Title: Homo sapiens ZC3H12C – Probable ribonuclease ZC3H12C

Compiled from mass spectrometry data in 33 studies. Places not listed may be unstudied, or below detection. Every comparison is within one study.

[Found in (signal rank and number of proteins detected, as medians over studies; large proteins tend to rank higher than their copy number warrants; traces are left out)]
  mesenchymal stem cells | rank 2000 of 6300 (1 study)
  HFFF-TERT fibroblasts (Homo sapiens with human cytomegalovirus) | rank 3600 of 7300 (1 study)
  SH-SY5Y cells | rank 4100 of 8900 (2 studies, 2000 to 6200)
  T-REx-293 cells | rank 4700 of 8900 (1 study)
  PC-3 cells | rank 5000 of 9000 (1 study)
  MDA-MB-231 cells | rank 4600 of 7300 (3 studies, 3600 to 5500)
  LM2 cells | rank 4700 of 7400 (1 study)
  fibroblasts (Homo sapiens with Murine respirovirus) | rank 4700 of 7300 (1 study)
  PSN1 cells | rank 5200 of 8900 (1 study)
  fibroblasts | rank 4800 of 7300 (1 study)
  HFFF-TERT fibroblasts (Homo sapiens with Human betaherpesvirus 5) | rank 5000 of 7800 (1 study)
  iPSC-derived macrophages | rank 5600 of 9100 (1 study)
  HEK293 cells | rank 5900 of 8700 (1 study)
  lung endothelial cells | rank 5900 of 8500 (1 study)
  Merkel cell carcinoma xenograft tumor (Homo sapiens with Mus musculus) | rank 7100 of 11000 (1 study)

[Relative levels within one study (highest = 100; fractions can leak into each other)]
  HCC1187 cells 100, BT-549 cells 81, HCC1937 cells 73, HCC1954 cells 69, down to LCC2 cells 38
  SUM149PT cells 100, BT-20 cells 95, MDA-MB-157 cells 74, HCC38 cells 66, down to HCC1419 cells 36
  MDA-MB-231 cells 100, SUM185PE cells 68, HCC1937 cells 55, BT-549 cells 51, down to MDA-MB-468 cells 22
  ALL-PO cells 100, SEM cells 94, KOPN-8 cells 93, CCRF-SB cells 90, down to Jurkat cells 11

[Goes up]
  cultured human cells (FamB set); Torin plus ATR inhibitor vs Torin alone: 1.3× (n=4)
  human fibroblast cells; Sendai virus (6 h) vs uninfected: 1.4× (n=2)
  human fibroblast cells; Sendai virus (8 h) vs uninfected: 1.6× (n=2)
  human HEK293T cells; miR-34a vs negative control siRNA: 1.3× (n=5)
  human HFFF-TERT telomerase-immortalised foreskin fibroblasts; MVA infection with cytosine arabinoside (18 h) vs mock-infected: 2.3× (n=2)
  human HT-1080 fibrosarcoma cells; elesclomol with CuCl2 vs vehicle (DMSO): 1.4× (n=3)
  H9 human embryonic stem cells differentiating into induced neurons by NGN2 induction; day 1 vs day 0 of neuronal differentiation: 1.7× (n=2)
  H9 human embryonic stem cells differentiating into induced neurons by NGN2 induction; day 2 vs day 0 of neuronal differentiation: 1.6× (n=2)
  H9 human embryonic stem cells differentiating into induced neurons by NGN2 induction; day 4 vs day 0 of neuronal differentiation: 1.7× (n=2)
  H9 human embryonic stem cells differentiating into induced neurons by NGN2 induction; day 6 vs day 0 of neuronal differentiation: 1.9× (n=2); this study has 3 more such comparisons
  human MD55A3 melanoma cells; IFNγ (250 U/ml, 48 h) vs untreated: 28× (n=2)
  human ReNcell neural stem cells differentiated into neurons; day 3 vs day 0 of neuronal induction, 2D culture: 1.8× (n=2)
  human ReNcell neural stem cells differentiated into neurons; day 8 vs day 0 of neuronal induction, 2D culture: 1.7× (n=2)
  human ReNcell neural stem cells differentiated into neurons; day 18 vs day 0 of neuronal induction, 2D culture: 1.6× (n=2)
  human ReNcell neural stem cells differentiated into neurons; day 3 vs day 0 of neuronal induction, 3D culture: 1.5× (n=2)
  in vitro differentiated human SGBS adipocytes; 10 µM TBBPA vs DMSO (8 days): quantified only in TBBPA 10 µM 8d (n=4)

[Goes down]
  PMA-differentiated human THP-1 macrophages; MVA infection (12 h) vs mock-infected (12 h): 1.8× (n=2)
  PMA-differentiated human THP-1 macrophages; MVA infection with cytosine arabinoside (12 h) vs mock-infected (12 h): 1.7× (n=2)

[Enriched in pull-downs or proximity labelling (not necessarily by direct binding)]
  lncRNA RAP-MS pull-downs from human foreskin fibroblasts lytically infected with HCMV Toledo; RNA4.9 sense probe vs antisense probe: quantified only in RNA4.9 sense (n=2)

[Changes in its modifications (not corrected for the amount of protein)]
  S123 phosphorylation (Q9C0D7): human cardiac myocytes (HCM) in culture; 10% serum (10 min) vs untreated: 8.6× lower (n=4)
  S123 phosphorylation (Q9C0D7): human DLD-1 cells; 10% serum (10 min) vs untreated: 2× lower (n=4)
  S123 phosphorylation (Q9C0D7): human ML-1 cells; 10% serum (10 min) vs untreated: 7.2× lower (n=4)
  S517 phosphorylation (Q9C0D7): human cardiac myocytes (HCM) in culture; 10% serum (10 min) vs untreated: 2.1× higher (n=4)
  S517 phosphorylation (Q9C0D7): human OVCAR5 ovarian cancer cells; cisplatin for 24 h vs untreated, V5-CT45 cells: quantified only in CT45 untreated (n=4)
  S612 phosphorylation (Q9C0D7): human HaCaT cells; 10% serum (10 min) vs untreated: 2.2× higher (n=4)
  S612 phosphorylation (Q9C0D7): human retinal pigment epithelial cells; okadaic acid vs untreated: 1.9× lower (n=3)
  S651 phosphorylation (Q9C0D7): washed blood platelets from healthy adult volunteers; CRP-XL (10 µg/ml, 5 min) vs resting: 2.2× higher (n=5)
  S651 phosphorylation (Q9C0D7): human cardiac myocytes (HCM) in culture; 10% serum (10 min) vs untreated: 1.8× higher (n=4)